Pseudomonas aeruginosa PA3093 (CN hydrolase domain-containing protein)

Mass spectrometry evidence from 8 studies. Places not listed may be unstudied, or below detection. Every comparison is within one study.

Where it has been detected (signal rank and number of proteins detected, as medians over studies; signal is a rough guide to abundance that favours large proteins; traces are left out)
- cultured cells (Pseudomonas aeruginosa with Pseudomonas phage WCHPA-P1)	no. 1200 of 3400 (1 study)
- cultured cells (Pseudomonas aeruginosa with Pseudomonas phage phiKZ)	no. 1300 of 3300 (1 study)
- cultured cells	no. 1400 of 3300 (7 studies, 1100 to 2000)

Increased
- Pseudomonas aeruginosa clinical isolate LESB58 grown in cation-adjusted Mueller-Hinton broth | carbenicillin (4 h) vs untreated 4 h control | 4.5x (n=4)
- Pseudomonas aeruginosa clinical isolate LESB58 grown in cation-adjusted Mueller-Hinton broth | piperacillin (4 h) vs untreated 4 h control | 1.8x (n=4)